# Homo sapiens CYB5R1, NADH-cytochrome b5 reductase 1 (entries 1 to 260 of 1040)

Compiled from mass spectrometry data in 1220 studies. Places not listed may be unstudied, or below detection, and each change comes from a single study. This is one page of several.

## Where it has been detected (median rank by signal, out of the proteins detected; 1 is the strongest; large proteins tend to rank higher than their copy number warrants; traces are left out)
• skin organoid epidermis  #140 of 7100 (1 study)
• amnion  #82 of 2100 (1 study)
• organotypic epidermis  #160 of 6700 (1 study)
• soleus muscle  #150 of 4700 (2 studies, 120 to 180)
• limbal epithelial stem cells  #150 of 4100 (1 study)
• right ventricle myocardium  #120 of 2600 (1 study)
• type 1 skeletal muscle fibers  #100 of 1900 (1 study)
• skeletal muscle fibers  #130 of 2200 (7 studies, 82 to 230)
• interventricular septum  #200 of 5400 (1 study)
• placental villi  #160 of 3200 (1 study)
• placental villi (Homo sapiens with Zika virus)  #170 of 3200 (1 study)
• skin dermal-epidermal junction  #91 of 920 (1 study)
• muscle-tendon tissue  #180 of 3000 (1 study)
• left ventricle  #230 of 5000 (5 studies, 170 to 400)
• placenta barrier model  #300 of 7000 (1 study)
• skeletal muscle  #180 of 2100 (17 studies, middle half 170 to 220)
• type 2 skeletal muscle fibers  #170 of 1900 (1 study)
• skin tumor  #350 of 6500 (1 study)
• left atrium  #320 of 5300 (1 study)
• bronchial epithelial cells (Homo sapiens with Severe acute respiratory syndrome-related coronavirus)  #330 of 5400 (1 study)
• bronchial epithelial cells (Homo sapiens with Severe acute respiratory syndrome coronavirus 2)  #340 of 5400 (1 study)
• heart left ventricle  #260 of 3100 (5 studies, 170 to 670)
• bile duct  #320 of 4600 (1 study)
• valve interstitial cells  #420 of 7600 (1 study)
• N/TERT-1 keratinocytes  #410 of 6900 (1 study)
• ACH-3P cells  #260 of 2600 (1 study)
• right atrium  #380 of 5200 (2 studies, 330 to 430)
• iris  #280 of 2800 (1 study)
• chorionic villi  #190 of 1100 (2 studies, 110 to 280)
• TT cells  #530 of 8100 (1 study)
• hepatic stellate cells  #480 of 6400 (1 study)
• myocardium  #320 of 2800 (1 study)
• myospheres  #310 of 2500 (1 study)
• fibroblasts (Homo sapiens with Human betaherpesvirus 5)  #520 of 6900 (1 study)
• gastric tumor tissue  #250 of 1500 (1 study)
• epidermal keratinocytes  #350 of 2900 (3 studies, 130 to 890)
• nasal epithelium ALI culture (Homo sapiens with Severe acute respiratory syndrome coronavirus 2)  #440 of 4300 (1 study)
• synovial fibroblasts  #530 of 6000 (1 study)
• vertebra bone marrow  #510 of 5400 (1 study)
• epidermis  #300 of 1900 (5 studies, 180 to 410)
• blastocyst  #530 of 5800 (1 study)
• nasal epithelium ALI culture  #460 of 4300 (1 study)
• kidney tubulointerstitium  #580 of 6800 (1 study)
• left ventricle myocardium  #370 of 2700 (3 studies, 100 to 560)
• bronchial epithelial cells  #480 of 4600 (2 studies, 360 to 610)
• right atrial appendage  #460 of 3900 (1 study)
• heart  #360 of 2400 (6 studies, 190 to 970)
• microglia  #630 of 7200 (1 study)
• iPSC-derived cardiomyocytes  #580 of 6000 (7 studies, 370 to 3300)
• iPSC-derived microglia  #530 of 4800 (4 studies, 310 to 920)
• occipital artery  #500 of 4200 (1 study)
• RH36 cells  #500 of 4300 (1 study)
• OV231 cells  #660 of 7200 (1 study)
• craniopharyngioma  #470 of 3600 (1 study)
• breast tumor  #500 of 4100 (7 studies, 210 to 940)
• NCI-H929 cells  #720 of 8500 (1 study)
• BT-20 cells  #620 of 6000 (2 studies, 330 to 900)
• iPSC-derived endothelial cells  #650 of 6700 (1 study)
• prostate tumor orthograft (Homo sapiens with Mus musculus)  #440 of 3000 (1 study)
• air-liquid interface bronchial epithelial cultures (Homo sapiens with Rhinovirus C)  #350 of 1900 (1 study)
• pancreatic β-like cell spheroids  #390 of 2400 (1 study)
• articular chondrocytes  #700 of 7200 (1 study)
• urothelial tumor cells  #520 of 3700 (1 study)
• WaGa cells (Homo sapiens with Merkel cell polyomavirus)  #560 of 4200 (1 study)
• myoblasts (Homo sapiens with Zika virus)  #520 of 3300 (1 study)
• pelvis bone marrow  #680 of 5500 (1 study)
• NCI-H660 cells  #900 of 9500 (1 study)
• PeTa cells  #560 of 3700 (1 study)
• melanoma  #810 of 7300 (3 studies, 770 to 3200)
• trophoblast stem cells  #690 of 5200 (2 studies, 570 to 800)
• anterior lens capsule  #710 of 5500 (1 study)
• skull bone marrow  #640 of 4300 (1 study)
• adipocytes  #600 of 3700 (2 studies, 530 to 660)
• liver spheroids  #590 of 3600 (2 studies, 540 to 640)
• RD cells  #860 of 7700 (2 studies, 720 to 1000)
• RERF-LC-KJ cells  #560 of 3300 (1 study)
• MDA-MB-415 cells  #620 of 4000 (1 study)
• lung tumor  #670 of 4700 (5 studies, 660 to 820)
• myotubes  #490 of 2500 (3 studies, 180 to 500)
• platelets  #570 of 3300 (6 studies, 420 to 1200)
• retinal pigment epithelium  #840 of 7100 (1 study)
• skin  #590 of 3400 (11 studies, middle half 560 to 640)
• proximal tubular epithelial cells  #800 of 6400 (1 study)
• thoracic aorta  #830 of 6800 (1 study)
• Purkinje cells  #590 of 3400 (1 study)
• HFFF-TERT fibroblasts (Homo sapiens with human cytomegalovirus)  #770 of 5800 (1 study)
• astrocytes (Homo sapiens with Severe acute respiratory syndrome coronavirus 2)  #760 of 5600 (1 study)
• paraganglioma  #600 of 3500 (1 study)
• glioma stem cells  #860 of 7000 (3 studies, 750 to 2500)
• UPMD2 cells  #580 of 3200 (1 study)
• induced hepatocytes  #790 of 5900 (1 study)
• iPSC-derived dopaminergic neurons  #970 of 8800 (1 study)
• retina  #670 of 4100 (2 studies, 500 to 830)
• temporal cortex  #720 of 4800 (2 studies, 700 to 750)
• HFF-1 cells (Homo sapiens with Human betaherpesvirus 5)  #750 of 5100 (1 study)
• bone marrow mesenchymal stromal cells  #730 of 4800 (2 studies, 700 to 760)
• NB1 cells  #970 of 8300 (2 studies, 890 to 1100)
• pancreatic islets  #730 of 4700 (3 studies, 620 to 760)
• testis  #660 of 3900 (2 studies, 270 to 1100)
• pericytes  #860 of 6500 (1 study)
• placenta  #480 of 2000 (2 studies, 200 to 760)
• kidney  #600 of 3100 (8 studies, middle half 460 to 680)
• kidney tubular epithelial cells  #1000 of 9200 (1 study)
• brainstem  #680 of 4000 (1 study)
• honeycomb cyst airway  #640 of 3500 (1 study)
• Huh7 cells (Homo sapiens with SARS coronavirus)  #870 of 6500 (1 study)
• SK-MEL-28 cells  #910 of 7000 (2 studies, 880 to 940)
• HCC1937 cells  #700 of 4100 (1 study)
• UPMM2 cells  #600 of 3000 (1 study)
• temporal artery  #710 of 4200 (1 study)
• head and neck squamous cell carcinoma tumor  #1100 of 9200 (1 study)
• OMM2.3 cells  #630 of 3300 (1 study)
• cardiac organoids  #810 of 5200 (2 studies, 440 to 1200)
• astrocytes (Homo sapiens with Human immunodeficiency virus 1 with Severe acute respiratory syndrome coronavirus 2)  #840 of 5600 (1 study)
• H226 cells  #630 of 3100 (1 study)
• macrophages  #680 of 3600 (2 studies, 530 to 840)
• iPSC-derived astrocytes  #940 of 6800 (4 studies, 270 to 2000)
• urinary bladder  #630 of 3100 (2 studies, 460 to 810)
• MFM223 and MDA-MB-231 cells  #960 of 6900 (1 study)
• MKL-1 cells (Homo sapiens with Merkel cell polyomavirus)  #720 of 3900 (1 study)
• cultured adipocytes  #900 of 6000 (1 study)
• RMG-1 cells  #580 of 2500 (1 study)
• BT-474 cells  #1000 of 7700 (2 studies, 980 to 1100)
• mitral valve  #640 of 3000 (1 study)
• stem cell-derived cardiomyocyte aggregates  #740 of 4000 (1 study)
• low-grade serous ovarian carcinoma cell lines  #870 of 5500 (1 study)
• MCF7 and T47D cells  #1000 of 7400 (1 study)
• adipose tissue mast cells  #640 of 3000 (1 study)
• esophagus  #810 of 4600 (4 studies, 340 to 1100)
• pancreas  #800 of 4500 (5 studies, 410 to 890)
• MRC-5 cells (Homo sapiens with Simian adenovirus Y25 with Severe acute respiratory syndrome coronavirus 2)  #910 of 5900 (1 study)
• osteoblasts  #1000 of 7100 (1 study)
• primary hepatocytes  #840 of 4900 (3 studies, 610 to 1000)
• SCaBER cells  #880 of 5400 (1 study)
• urothelial tumoroids  #740 of 3800 (1 study)
• iPSC-derived macrophages  #810 of 4500 (4 studies, 300 to 1100)
• kidney cortex  #830 of 4600 (2 studies, 800 to 850)
• coronary artery smooth muscle cells  #730 of 3600 (2 studies, 670 to 790)
• myoblasts  #640 of 2700 (2 studies, 540 to 740)
• OKF6/TERT1 cells  #800 of 4100 (1 study)
• iPSC-derived midbrain dopaminergic neurons  #1000 of 6800 (2 studies, 820 to 1200)
• hepatocytes  #740 of 3500 (7 studies, 520 to 930)
• Huh7 cells (Homo sapiens with MERS coronavirus)  #1000 of 6900 (1 study)
• epidermis of skin equivalent  #760 of 3700 (1 study)
• LNCaP AI cells  #1000 of 6700 (1 study)
• pancreatic neuroendocrine neoplasm  #1100 of 7000 (1 study)
• meningioma  #580 of 2100 (1 study)
• cultured cancer cells  #1200 of 8300 (1 study)
• intervertebral disc (Homo sapiens with Mycobacterium tuberculosis)  #480 of 1400 (1 study)
• Calu-3 cells  #1100 of 7400 (2 studies, 1100 to 1200)
• synovial membrane  #1100 of 7000 (1 study)
• OVCAR-3 cells  #1200 of 8700 (2 studies, 800 to 1600)
• PEO1 cells  #1000 of 6300 (1 study)
• blood platelets  #670 of 2600 (4 studies, 540 to 1100)
• midbrain organoids  #1000 of 6300 (1 study)
• fibroblasts  #1100 of 6800 (5 studies, 410 to 3300)
• skin mast cells  #710 of 2900 (1 study)
• small airway  #680 of 2600 (1 study)
• astrocytes  #930 of 4800 (2 studies, 520 to 1300)
• olfactory bulb  #740 of 3000 (2 studies, 730 to 760)
• ABC-1 cells  #780 of 3300 (1 study)
• olfactory mucosa  #790 of 3300 (1 study)
• glomeruli  #850 of 3800 (2 studies, 830 to 870)
• WI-38 cells  #690 of 2500 (1 study)
• liver  #950 of 4700 (21 studies, middle half 860 to 1200)
• gingival fibroblasts (Homo sapiens with Human alphaherpesvirus 1)  #1000 of 5200 (1 study)
• ovarian carcinoma  #920 of 4400 (1 study)
• neurons  #1100 of 5800 (1 study)
• aortic valve  #860 of 3800 (1 study)
• monocyte-derived macrophages  #870 of 3900 (10 studies, middle half 610 to 1100)
• HepaRG cells  #670 of 2200 (3 studies, 610 to 730)
• thyroid gland  #900 of 4000 (3 studies, 900 to 1200)
• 22Rv1 cells  #1100 of 5600 (6 studies, 810 to 1400)
• lung  #910 of 4000 (8 studies, middle half 720 to 1200)
• oral squamous cell carcinoma  #970 of 4600 (1 study)
• HSMM-C3 cells  #920 of 4100 (1 study)
• MCF10A cells  #1100 of 5600 (9 studies, middle half 680 to 1400)
• UPMM3 cells  #820 of 3200 (1 study)
• glioblastoma tumor  #810 of 3100 (1 study)
• brown adipocytes  #800 of 3100 (1 study)
• infrarenal aorta  #700 of 2300 (1 study)
• induced neurons  #1100 of 5900 (5 studies, 730 to 1400)
• prostate cancer organoids  #1200 of 7100 (1 study)
• hippocampal graft (Homo sapiens with Mus musculus)  #1300 of 7600 (1 study)
• stratum corneum  #880 of 3500 (1 study)
• COR-L24 cells  #1400 of 8500 (1 study)
• Hs 578T cells  #1100 of 5800 (1 study)
• blood outgrowth endothelial cells  #1400 of 8300 (1 study)
• Flp-In T-REx 293 cells  #1400 of 8300 (1 study)
• intervertebral disc  #560 of 1400 (1 study)
• tubulointerstitium  #540 of 1300 (1 study)
• exocrine pancreas  #1100 of 5800 (2 studies, 1100 to 1200)
• lung alveoli  #620 of 1700 (1 study)
• A-498 cells  #1300 of 7400 (1 study)
• Calu-3 cells (Homo sapiens with Severe acute respiratory syndrome coronavirus 2)  #1300 of 7400 (4 studies, 1200 to 2200)
• femoral artery  #920 of 3600 (1 study)
• Merkel cell carcinoma xenograft tumor (Homo sapiens with Mus musculus)  #1600 of 11000 (1 study)
• lung adenocarcinoma cells  #1300 of 7100 (2 studies, 630 to 2000)
• HGEK-16 gingival keratinocytes (Homo sapiens with Aggregatibacter actinomycetemcomitans)  #880 of 3300 (1 study)
• articular cartilage  #950 of 3800 (2 studies, 370 to 1500)
• SCC-25 cells  #880 of 3300 (1 study)
• cerebral cortex  #1100 of 5500 (5 studies, 700 to 1600)
• kidney tubules  #1100 of 5000 (1 study)
• iPSC-derived cardiac cells  #1300 of 6800 (1 study)
• differentiated neural progenitor cells  #1200 of 5900 (1 study)
• iPSC-derived retinal pigment epithelium  #1400 of 7600 (1 study)
• epithelium overlying fibroblastic foci  #790 of 2500 (1 study)
• hepatocyte-like cells  #900 of 3300 (1 study)
• LNCaP cells  #1100 of 5000 (8 studies, middle half 850 to 1200)
• cholangiocytes  #1400 of 7500 (1 study)
• hepatocyte spheroids  #890 of 3200 (3 studies, 810 to 1000)
• nasal mucosa  #990 of 4000 (1 study)
• gingival epithelial cells  #530 of 1100 (1 study)
• T47D cells  #970 of 3800 (7 studies, 600 to 1700)
• LGG275 astrocytoma cells  #1200 of 5300 (1 study)
• pancreatic tumor epithelium  #900 of 3200 (1 study)
• Capan-2 cells  #1100 of 4900 (1 study)
• premotor cortex  #970 of 3700 (1 study)
• PC-3 cells  #1200 of 5800 (10 studies, middle half 960 to 1300)
• exocrine pancreas parenchyma  #800 of 2500 (1 study)
• substantia nigra  #1100 of 4800 (3 studies, 1000 to 1500)
• perirhinal cortex  #1100 of 4900 (1 study)
• pelvis  #1200 of 5400 (1 study)
• left atrial appendage  #760 of 2200 (1 study)
• prefrontal cortex  #1500 of 8500 (1 study)
• mammary xenograft tumor (Homo sapiens with Mus musculus)  #1500 of 8100 (1 study)
• liver endothelial cells  #1500 of 8400 (1 study)
• sonicate fluid  #860 of 2700 (1 study)
• brain  #1100 of 4500 (4 studies, 720 to 2100)
• cardiac endothelial cells  #1500 of 8400 (1 study)
• CD4+CCR6+ T cells  #1200 of 5000 (1 study)
• endothelial colony forming cells  #1500 of 8300 (1 study)
• patient-derived tumoroids  #1300 of 6600 (1 study)
• lung airway cells  #640 of 1500 (1 study)
• meninges  #880 of 2800 (2 studies, 780 to 970)
• bone marrow-derived mesenchymal stromal cells  #430 of 650 (1 study)
• liver sinusoidal endothelial cells  #1400 of 6800 (1 study)
• carotid atherosclerotic plaque  #920 of 3000 (2 studies, 760 to 1100)
• monocytes (Homo sapiens with Zika virus)  #900 of 2800 (1 study)
• subcutaneous adipose tissue  #1100 of 3900 (3 studies, 930 to 1200)
• double-positive cells  #1300 of 5800 (1 study)
• glioblastoma stem cells  #920 of 2900 (2 studies, 910 to 920)
• liver metastasis  #1400 of 7000 (1 study)
• HGEK-16 gingival keratinocytes (Homo sapiens with Aggregatibacter aphrophilus)  #980 of 3300 (1 study)
• cartilage chondrocytes  #950 of 3100 (1 study)
• iPSC-derived neurons  #1400 of 6900 (5 studies, 670 to 2500)
• IMR-90 cells  #1500 of 7500 (1 study)
• visceral adipose tissue  #840 of 2400 (2 studies, 600 to 1100)
• cerebellar cortex  #660 of 1500 (1 study)
• cardiac microtissue  #990 of 3300 (1 study)
• CA1 region of hippocampus  #1300 of 5300 (1 study)
• cardiac fibroblasts  #980 of 3200 (2 studies, 730 to 1200)
• breast  #1100 of 4200 (4 studies, 910 to 2200)
• MEL202 R625G-DEG cells  #1600 of 7900 (1 study)
• HGEK-16 gingival keratinocytes (Homo sapiens with Aggregatibacter aphrophilus with Aggregatibacter actinomycetemcomitans)  #1000 of 3300 (1 study)
• KYSE-270 cells  #1600 of 8300 (1 study)
• pericytes (Homo sapiens with Human immunodeficiency virus 1 with Severe acute respiratory syndrome coronavirus 2)  #1400 of 6500 (1 study)
• cancer-associated fibroblasts  #1400 of 6700 (2 studies, 780 to 2100)
• keratinocytes  #1100 of 4100 (6 studies, 670 to 2300)
• SK-BR-3 cells  #1300 of 5600 (3 studies, 1200 to 3500)